Title: GDAP1L1 (Ganglioside induced differentiation associated protein 1 like 1) in Sus scrofa

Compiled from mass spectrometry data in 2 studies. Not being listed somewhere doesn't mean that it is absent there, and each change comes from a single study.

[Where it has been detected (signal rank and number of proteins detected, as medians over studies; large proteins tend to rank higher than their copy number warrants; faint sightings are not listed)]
- cerebral cortex: #1100 of 4600 (1 study)
- caudate nucleus: #1700 of 5100 (1 study)
- pituitary gland: #3400 of 6400 (1 study)